Proteome of laser-microdissected stroma from human omental metastases of low-grade serous ovarian carcinoma (1 to 279 of 4470)

Low-grade serous ovarian carcinoma is an invasive cancer that often spreads to the omentum, a fatty fold of the peritoneum. Connective tissue surrounding the metastatic tumor was laser-microdissected from formalin-fixed, paraffin-embedded sections and profiled by label-free mass spectrometry.

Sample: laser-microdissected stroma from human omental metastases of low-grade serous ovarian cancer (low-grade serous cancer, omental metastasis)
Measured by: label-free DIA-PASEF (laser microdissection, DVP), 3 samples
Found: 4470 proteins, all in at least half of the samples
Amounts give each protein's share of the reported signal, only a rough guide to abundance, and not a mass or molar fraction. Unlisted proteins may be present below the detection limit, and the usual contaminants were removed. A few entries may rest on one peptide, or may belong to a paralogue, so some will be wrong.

rank	symbol	description	share (ppm)	found in
1	COL1A2	Collagen alpha-2(I) chain	55000	3/3
2	COL1A1	Collagen alpha-1(I) chain	46000	3/3
3	ALB	Albumin	34000	3/3
4	H2BC1	Histone H2B type 1-A	31000	3/3
5	ACTG1	Actin, cytoplasmic 2	29000	3/3
6	H2AC21	Histone H2A type 2-B	27000	3/3
7	H3-7	Histone H3-7	24000	3/3
8	H4C1	Histone H4	22000	3/3
9	VIM	Vimentin	19000	3/3
10	COL3A1	Collagen alpha-1(III) chain	19000	3/3
11	FN1	Fibronectin	10000	3/3
12	PKM	Pyruvate kinase PKM	9700	3/3
13	S100A6	Protein S100-A6	8600	3/3
14	TPM1	Tropomyosin alpha-1 chain	8100	3/3
15	COL6A3	Collagen alpha-3(VI) chain	7900	3/3
16	EEF1A1/EEF1A1P5	Elongation factor 1-alpha 1	7700	3/3
17	LMNA	Prelamin-A/C	6600	3/3
18	ACTBL2	Beta-actin-like protein 2	5800	3/3
19	H3-3A	Histone H3.3	5100	3/3
20	H1-2	Histone H1.2	4800	3/3
21	ANXA2	Annexin A2	4700	3/3
22	YWHAZ	14-3-3 protein zeta/delta	4700	3/3
23	TUBA1A	Tubulin alpha-1A chain	4600	3/3
24	TUBB	Tubulin beta chain	4600	3/3
25	IGHG1	Immunoglobulin heavy constant gamma 1	4600	3/3
26	H2AC4/H2AC25	Histone H2A type 1-B/E	4500	3/3
27	TPM4	Tropomyosin alpha-4 chain	4200	3/3
28	ANXA5	Annexin A5	4200	3/3
29	FBN1	Fibrillin-1	4100	3/3
30	COL6A1	Collagen alpha-1(VI) chain	4100	3/3
31	GAPDH	Glyceraldehyde-3-phosphate dehydrogenase	4000	3/3
32	TUBA4A	Tubulin alpha-4A chain	4000	3/3
33	COL6A2	Collagen alpha-2(VI) chain	3900	3/3
34	H2BC12	Histone H2B type 1-K	3700	3/3
35	IGKC	Immunoglobulin kappa constant	3700	3/3
36	FGB	Fibrinogen beta chain	3700	3/3
37	LGALS1	Galectin-1	3700	3/3
38	KRT19	Keratin, type I cytoskeletal 19	3600	3/3
39	MYH9	Myosin-9	3200	3/3
40	IGHA1	Immunoglobulin heavy constant alpha 1	3200	3/3
41	UBB/UBC/RPS27A/…	Polyubiquitin-B	2900	3/3
42	FLNA	Filamin-A	2900	3/3
43	LDHA	L-lactate dehydrogenase A chain	2900	3/3
44	HSPA8	Heat shock cognate 71 kDa protein	2700	3/3
45	HBB	Hemoglobin subunit beta	2700	3/3
46	S100A10	Protein S100-A10	2600	3/3
47	ANXA1	Annexin A1	2600	3/3
48	TAGLN2	Transgelin-2	2500	3/3
49	GSN	Gelsolin	2300	3/3
50	HP	Haptoglobin	2300	3/3
51	APOA1	Apolipoprotein A-I	2300	3/3
52	PRDX1	Peroxiredoxin-1	2300	3/3
53	EMILIN1	EMILIN-1	2200	3/3
54	STXBP5	Syntaxin-binding protein 5	2200	3/3
55	COL14A1	Collagen alpha-1(XIV) chain	2200	3/3
56	HSPA5	Endoplasmic reticulum chaperone BiP	2200	3/3
57	HSP90AB1	Heat shock protein HSP 90-beta	2100	3/3
58	BGN	Biglycan	2100	3/3
59	SERPINA1	Alpha-1-antitrypsin	2000	3/3
60	MYL6	Myosin light polypeptide 6	2000	3/3
61	EEF2	Elongation factor 2	1900	3/3
62	LUM	Lumican	1900	3/3
63	H1-5	Histone H1.5	1900	3/3
64	VCAN	Versican core protein	1900	3/3
65	IGHG2	Immunoglobulin heavy constant gamma 2	1900	3/3
66	PLEC	Plectin	1900	3/3
67	CKAP4	Cytoskeleton-associated protein 4	1800	3/3
68	C3	Complement C3	1800	3/3
69	H1-0	Histone H1.0	1800	3/3
70	TMSB10	Thymosin beta-10	1800	3/3
71	AFG2B	ATPase family gene 2 protein homolog B	1800	3/3
72	CFL1	Cofilin-1	1800	3/3
73	TF	Serotransferrin	1800	3/3
74	ENO1	Alpha-enolase	1800	3/3
75	YWHAG	14-3-3 protein gamma	1700	3/3
76	P4HB	Protein disulfide-isomerase	1700	3/3
77	DCN	Decorin	1700	3/3
78	PRELP	Prolargin	1700	3/3
79	HNRNPA2B1	Heterogeneous nuclear ribonucleoproteins A2/B1	1700	3/3
80	PPIB	Peptidyl-prolyl cis-trans isomerase B	1600	3/3
81	SERPINH1	Serpin H1	1600	3/3
82	HSP90B1	Endoplasmin	1600	3/3
83	SERPINA3	Alpha-1-antichymotrypsin	1600	3/3
84	HSPA6	Heat shock 70 kDa protein 6	1600	3/3
85	FBLN1	Fibulin-1	1600	3/3
86	KRT8	Keratin, type II cytoskeletal 8	1600	3/3
87	TUBA4B	Tubulin-like protein alpha-4B	1500	3/3
88	HNRNPC	Heterogeneous nuclear ribonucleoproteins C1/C2	1500	3/3
89	H2BC26	Histone H2B type 3-B	1500	3/3
90	DPYSL3	Dihydropyrimidinase-related protein 3	1500	3/3
91	PFN1	Profilin-1	1500	3/3
92	ORM1	Alpha-1-acid glycoprotein 1	1500	3/3
93	COL12A1	Collagen alpha-1(XII) chain	1500	3/3
94	LGALS3	Galectin-3	1500	3/3
95	TAGLN	Transgelin	1500	3/3
96	TGFBI	Transforming growth factor-beta-induced protein ig-h3	1500	3/3
97	CCDC198	Factor associated with metabolism and energy	1500	3/3
98	CALM1/CALM2/CALM3	Calmodulin-1	1400	3/3
99	IGKV3-15	Immunoglobulin kappa variable 3-15	1400	3/3
100	VAT1	Synaptic vesicle membrane protein VAT-1 homolog	1400	3/3
101	SFTPA2	Isoform of Q8IWL1, Pulmonary surfactant-associated protein A2	1400	3/3
102	IGKV3-20	Immunoglobulin kappa variable 3-20	1400	3/3
103	HSPA1A/HSPA1B	Heat shock 70 kDa protein 1A	1400	3/3
104	PDIA3	Protein disulfide-isomerase A3	1400	3/3
105	HBA1	Hemoglobin subunit alpha	1400	3/3
106	IGKV3D-11/IGKV3-11	Immunoglobulin kappa variable 3D-11	1400	3/3
107	MSN	Moesin	1400	3/3
108	LDHB	L-lactate dehydrogenase B chain	1400	3/3
109	AHNAK	Neuroblast differentiation-associated protein AHNAK	1300	3/3
110	SFPQ	Splicing factor, proline- and glutamine-rich	1300	3/3
111	NNMT	Nicotinamide N-methyltransferase	1300	3/3
112	FGG	Fibrinogen gamma chain	1300	3/3
113	PPIA	Peptidyl-prolyl cis-trans isomerase A	1300	3/3
114	SLC25A6	ADP/ATP translocase 3	1300	3/3
115	PRDX6	Peroxiredoxin-6	1200	3/3
116	IGLC2/IGLC3	Immunoglobulin lambda constant 2	1200	3/3
117	CALD1	Caldesmon	1200	3/3
118	ACTN1	Alpha-actinin-1	1200	3/3
119	ATP5F1B	ATP synthase F(1) complex subunit beta, mitochondrial	1200	3/3
120	HSPB1	Heat shock protein beta-1	1200	3/3
121	HPX	Hemopexin	1200	3/3
122	GANAB	Neutral alpha-glucosidase AB	1200	3/3
123	ATP5F1A	ATP synthase F(1) complex subunit alpha, mitochondrial	1200	3/3
124	CLU	Clusterin	1100	3/3
125	POSTN	Periostin	1100	3/3
126	TPI1	Triosephosphate isomerase	1100	3/3
127	S100A4	Protein S100-A4	1100	3/3
128	ARPC3	Actin-related protein 2/3 complex subunit 3	1100	3/3
129	FLNC	Filamin-C	1100	3/3
130	LCP1	Plastin-2	1100	3/3
131	NCL	Nucleolin	1100	3/3
132	LASP1	LIM and SH3 domain protein 1	1100	3/3
133	PGK1	Phosphoglycerate kinase 1	1000	3/3
134	HNRNPK	Heterogeneous nuclear ribonucleoprotein K	1000	3/3
135	RAC2	Ras-related C3 botulinum toxin substrate 2	1000	3/3
136	FGA	Fibrinogen alpha chain	1000	3/3
137	ACTN4	Alpha-actinin-4	1000	3/3
138	ANXA6	Annexin A6	1000	3/3
139	ALDOA	Fructose-bisphosphate aldolase A	1000	3/3
140	NPM1	Nucleophosmin	970	3/3
141	MYH10	Myosin-10	970	3/3
142	EIF4A1	Eukaryotic initiation factor 4A-I	950	3/3
143	MACROH2A2	Core histone macro-H2A.2	950	3/3
144	KRT18	Keratin, type I cytoskeletal 18	950	3/3
145	DMRT2	Doublesex- and mab-3-related transcription factor 2	940	3/3
146	RPL8	Large ribosomal subunit protein uL2	940	3/3
147	AEBP1	Adipocyte enhancer-binding protein 1	930	3/3
148	EEF1A2	Elongation factor 1-alpha 2	920	3/3
149	HSP90AA1	Heat shock protein HSP 90-alpha	910	3/3
150	OGN	Mimecan	900	3/3
151	APOA2	Apolipoprotein A-II	900	3/3
152	COL5A2	Collagen alpha-2(V) chain	890	3/3
153	PEBP1	Phosphatidylethanolamine-binding protein 1	890	3/3
154	RPL10A	Large ribosomal subunit protein uL1	890	3/3
155	VCL	Vinculin	880	3/3
156	TPM2	Tropomyosin beta chain	870	3/3
157	A2M	Alpha-2-macroglobulin	870	3/3
158	TMEM109	Voltage-gated monoatomic cation channel TMEM109	860	3/3
159	TUBB6	Tubulin beta-6 chain	850	3/3
160	RPL7	Large ribosomal subunit protein uL30	850	3/3
161	AHSG	Alpha-2-HS-glycoprotein	840	3/3
162	RPSA	Small ribosomal subunit protein uS2	820	3/3
163	RPS13	Small ribosomal subunit protein uS15	810	3/3
164	HNRNPU	Heterogeneous nuclear ribonucleoprotein U	810	3/3
165	CALR	Calreticulin	810	3/3
166	EEF1G	Elongation factor 1-gamma	800	3/3
167	GDI2	Rab GDP dissociation inhibitor beta	800	3/3
168	PRDX5	Peroxiredoxin-5, mitochondrial	800	3/3
169	HMGB1	High mobility group protein B1	780	3/3
170	RPL6	Large ribosomal subunit protein eL6	780	3/3
171	RPL15	Large ribosomal subunit protein eL15	780	3/3
172	RPL13	Large ribosomal subunit protein eL13	780	3/3
173	RNH1	Ribonuclease inhibitor	780	3/3
174	PALLD	Palladin	760	3/3
175	PTGIS	Prostacyclin synthase	760	3/3
176	TPM3	Tropomyosin alpha-3 chain	760	3/3
177	RPS3	Small ribosomal subunit protein uS3	760	3/3
178	COL8A1	Collagen alpha-1(VIII) chain	760	3/3
179	IGHG4	Immunoglobulin heavy constant gamma 4	750	3/3
180	YWHAE	14-3-3 protein epsilon	750	3/3
181	RPS15A	Small ribosomal subunit protein uS8	740	3/3
182	COL5A1	Collagen alpha-1(V) chain	740	3/3
183	LMNB2	Lamin-B2	740	3/3
184	IGHM	Immunoglobulin heavy constant mu	720	3/3
185	RPL23A	Large ribosomal subunit protein uL23	710	3/3
186	IQGAP1	Ras GTPase-activating-like protein IQGAP1	700	3/3
187	CRIP1	Cysteine-rich protein 1	700	3/3
188	CLTC	Clathrin heavy chain 1	690	3/3
189	COL6A6	Collagen alpha-6(VI) chain	690	2/3
190	HSPG2	Basement membrane-specific heparan sulfate proteoglycan core protein	690	3/3
191	SPON1	Spondin-1	690	3/3
192	THBS1	Thrombospondin-1	690	3/3
193	GNAI2	Guanine nucleotide-binding protein G(i) subunit alpha-2	680	3/3
194	RPS25	Small ribosomal subunit protein eS25	670	3/3
195	APOC3	Apolipoprotein C-III	670	3/3
196	GPI	Glucose-6-phosphate isomerase	660	3/3
197	CLIC1	Chloride intracellular channel protein 1	660	3/3
198	CFB	Complement factor B	660	3/3
199	MDH1	Malate dehydrogenase, cytoplasmic	650	3/3
200	MT-CO2	Cytochrome c oxidase subunit 2	650	3/3
201	F13A1	Coagulation factor XIII A chain	640	3/3
202	RPL18	Large ribosomal subunit protein eL18	640	3/3
203	PSME1	Proteasome activator complex subunit 1	630	3/3
204	WDR1	WD repeat-containing protein 1	630	3/3
205	RPS8	Small ribosomal subunit protein eS8	630	3/3
206	TLN1	Talin-1	630	3/3
207	RPL27A	Large ribosomal subunit protein uL15	630	3/3
208	CYB5R3	NADH-cytochrome b5 reductase 3	630	3/3
209	RPS9	Small ribosomal subunit protein uS4	630	3/3
210	NME1	Nucleoside diphosphate kinase A	620	3/3
211	CNN2	Calponin-2	620	3/3
212	GC	Vitamin D-binding protein	620	3/3
213	TRAPPC9	Trafficking protein particle complex subunit 9	610	3/3
214	PARK7	Parkinson disease protein 7	610	3/3
215	RRBP1	Ribosome-binding protein 1	600	3/3
216	IGLL5	Immunoglobulin lambda-like polypeptide 5	590	3/3
217	IDH1	Isocitrate dehydrogenase [NADP] cytoplasmic	590	3/3
218	MYL12B/MYL12A	Myosin regulatory light chain 12B	590	3/3
219	TUFM	Elongation factor Tu, mitochondrial	580	3/3
220	ACTR3	Actin-related protein 3	580	3/3
221	PPA1	Inorganic pyrophosphatase	570	3/3
222	LTBP2	Latent-transforming growth factor beta-binding protein 2	570	3/3
223	RPL35	Large ribosomal subunit protein uL29	570	3/3
224	RPL26	Large ribosomal subunit protein uL24	570	3/3
225	TMED10	Transmembrane emp24 domain-containing protein 10	570	3/3
226	AKR1E2	1,5-anhydro-D-fructose reductase	570	3/3
227	SIPA1	Signal-induced proliferation-associated protein 1	560	3/3
228	RPS2	Small ribosomal subunit protein uS5	560	3/3
229	VCP	Transitional endoplasmic reticulum ATPase	560	3/3
230	AHCY	Adenosylhomocysteinase	560	3/3
231	RPS6	Small ribosomal subunit protein eS6	560	3/3
232	HADHB	Trifunctional enzyme subunit beta, mitochondrial	550	3/3
233	FSCN1	Fascin	550	3/3
234	OLFML3	Olfactomedin-like protein 3	550	3/3
235	RPS14	Small ribosomal subunit protein uS11	550	3/3
236	SERPING1	Plasma protease C1 inhibitor	550	3/3
237	PML	Protein PML	540	3/3
238	TNC	Tenascin	540	3/3
239	RAP1B	Ras-related protein Rap-1b	540	3/3
240	TXNDC5	Thioredoxin domain-containing protein 5	540	3/3
241	MYH14	Myosin-14	540	3/3
242	RPL38	Large ribosomal subunit protein eL38	540	3/3
243	TGM2	Protein-glutamine gamma-glutamyltransferase 2	540	3/3
244	DPYSL2	Dihydropyrimidinase-related protein 2	540	3/3
245	MVP	Major vault protein	530	3/3
246	RPL31	Large ribosomal subunit protein eL31	530	3/3
247	HSPE1	10 kDa heat shock protein, mitochondrial	530	3/3
248	CTSD	Cathepsin D	530	3/3
249	DDX39B	Spliceosome RNA helicase DDX39B	530	3/3
250	RPN1	Dolichyl-diphosphooligosaccharide--protein glycosyltransferase subunit 1	530	3/3
251	ACTG2	Actin, gamma-enteric smooth muscle	530	3/3
252	XRCC5	X-ray repair cross-complementing protein 5	520	3/3
253	CAP1	Adenylyl cyclase-associated protein 1	520	3/3
254	RPS4X	Small ribosomal subunit protein eS4, X isoform	520	3/3
255	RPS19	Small ribosomal subunit protein eS19	520	3/3
256	GNG12	Guanine nucleotide-binding protein G(I)/G(S)/G(O) subunit gamma-12	520	3/3
257	CDC5L	Cell division cycle 5-like protein	520	3/3
258	RPL19	Large ribosomal subunit protein eL19	510	3/3
259	THSD4	Thrombospondin type-1 domain-containing protein 4	510	3/3
260	ARHGDIB	Rho GDP-dissociation inhibitor 2	510	3/3
261	ARPC4	Actin-related protein 2/3 complex subunit 4	510	3/3
262	GSTO1	Glutathione S-transferase omega-1	510	3/3
263	ARF4	ADP-ribosylation factor 4	500	3/3
264	PRDX2	Peroxiredoxin-2	500	3/3
265	HNRNPM	Heterogeneous nuclear ribonucleoprotein M	500	3/3
266	SERPINC1	Antithrombin-III	500	3/3
267	C4A	Complement C4-A	500	3/3
268	RPS28	Small ribosomal subunit protein eS28	500	3/3
269	KRT7	Keratin, type II cytoskeletal 7	500	3/3
270	BAZ1A	Bromodomain adjacent to zinc finger domain protein 1A	500	2/3
271	CAPN1	Calpain-1 catalytic subunit	500	3/3
272	PRKCSH	Glucosidase 2 subunit beta	500	3/3
273	PTGFRN	Prostaglandin F2 receptor negative regulator	490	3/3
274	RAB11B	Ras-related protein Rab-11B	490	3/3
275	SOD2	Superoxide dismutase [Mn], mitochondrial	490	3/3
276	UBE2N	Ubiquitin-conjugating enzyme E2 N	490	3/3
277	CAVIN1	Caveolae-associated protein 1	490	3/3
278	TALDO1	Transaldolase	490	3/3
279	EFEMP1	EGF-containing fibulin-like extracellular matrix protein 1	480	3/3

Collagens I, III and VI, fibronectin and fibrillin-1 mark a matrix-rich stroma, and albumin, immunoglobulins, fibrinogen, haptoglobin and hemoglobin come from blood within the tissue. KRT19 is also detected, which suggests some tumor epithelium was included in the dissected stroma.